Glycine max LOC100127411 Profilin

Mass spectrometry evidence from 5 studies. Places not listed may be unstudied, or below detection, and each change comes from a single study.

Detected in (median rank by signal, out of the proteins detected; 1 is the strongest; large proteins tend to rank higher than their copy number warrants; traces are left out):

• root; #180 of 5500 (1 study)
• alternative protein food; #190 of 4300 (1 study)
• seed; #210 of 3500 (1 study)
• radicle; #280 of 3100 (1 study)
• miso (microbial community with Glycine max); #300 of 1200 (1 study)
• tofu; #360 of 1300 (1 study)